**PDXK, Pyridoxal kinase in Chlorocebus sabaeus [A0A0D9R6H2]**

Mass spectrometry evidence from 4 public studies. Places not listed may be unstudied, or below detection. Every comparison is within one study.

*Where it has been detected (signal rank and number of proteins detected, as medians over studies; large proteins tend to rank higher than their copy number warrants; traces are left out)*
- COS-7 cells	#1300 of 7900 (1 study)
- Vero E6 cells	#1700 of 4000 (1 study)
- Vero E6 cells (Chlorocebus sabaeus with Severe acute respiratory syndrome coronavirus 2)	#2100 of 4400 (3 studies, 1500 to 4100)